Rattus norvegicus Mrpl47 (Large ribosomal subunit protein uL29m)

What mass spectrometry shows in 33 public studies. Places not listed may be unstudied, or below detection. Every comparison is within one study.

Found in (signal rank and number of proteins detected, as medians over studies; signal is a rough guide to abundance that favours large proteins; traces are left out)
  R28 cells	rank 1100 of 4200 (1 study)
  kidney tubules	rank 1400 of 5900 (1 study)
  left ventricle	rank 1500 of 5400 (1 study)
  atrial cardiomyocytes	rank 1400 of 4400 (1 study)
  right ventricle	rank 1600 of 5300 (1 study)
  INS-1E cells	rank 2000 of 6300 (2 studies, 1300 to 2600)
  heart	rank 1700 of 4500 (4 studies, 680 to 2300)
  kidney	rank 2300 of 6500 (2 studies, 2000 to 2600)
  glomerulus	rank 2300 of 6200 (1 study)
  heart left ventricle	rank 1700 of 3300 (3 studies, 1200 to 1800)
  right atrium	rank 2300 of 5700 (1 study)
  left atrium	rank 2300 of 5600 (1 study)
  INS-1 cells	rank 2200 of 5000 (1 study)
  primitive heart tube	rank 2700 of 7100 (1 study)
  heart primordium	rank 2900 of 7200 (1 study)
  skeletal muscle	rank 2000 of 3400 (1 study)
  bone marrow mesenchymal stromal cells	rank 3000 of 7300 (1 study)
  testis	rank 3000 of 5600 (1 study)
  cardiomyocytes	rank 2600 of 4000 (1 study)
  liver	rank 2600 of 4100 (2 studies, 2400 to 2900)
  lung	rank 3600 of 7600 (2 studies, 3400 to 3900)
  neurointermediate lobe of pituitary	rank 3600 of 7000 (1 study)
  cultured neuronal cells	rank 3500 of 6300 (1 study)
  cortical neurons	rank 3000 of 4700 (1 study)
  spinal cord	rank 3800 of 6700 (2 studies, 3800 to 3900)
  frontal cortex	rank 3900 of 5800 (2 studies, 3300 to 4500)
  hippocampus	rank 5000 of 8500 (2 studies, 4900 to 5100)

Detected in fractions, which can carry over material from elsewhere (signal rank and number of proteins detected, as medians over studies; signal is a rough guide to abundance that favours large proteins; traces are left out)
  INS-1E cells, membranes	rank 1400 of 9300 (1 study)
  liver, microsomes	rank 1500 of 5400 (1 study)
  INS-1E cells, nucleus	rank 2100 of 9300 (1 study)

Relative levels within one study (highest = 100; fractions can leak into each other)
  right ventricle 100, left ventricle 92, right atrium 48, left atrium 45
  kidney 100, skeletal muscle 81, testis 55, lung 40
  fractions of INS-1E cells: membranes 100, nucleus 71, whole 44

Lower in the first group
  Tbx18 transduction vs GFP transduction [neonatal rat ventricular myocytes in culture]: 1.4× (n=5)

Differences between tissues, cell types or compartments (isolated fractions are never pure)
  membrane fraction vs total lysate [Rattus norvegicus INS-1E cells]: 1.8× higher (n=3)
  tubules vs glomeruli, after ex vivo perifusion [Rattus norvegicus]: 2.6× higher (n=3)
  left atrium vs left ventricle [heart tissue of rats]: 2× lower (n=3)
  lung vs kidney [Rattus norvegicus]: 2.7× lower (n=4)
  right atrium vs right ventricle [heart tissue of rats]: 2× lower (n=3)
  testis vs kidney [Rattus norvegicus]: 1.8× lower (n=4)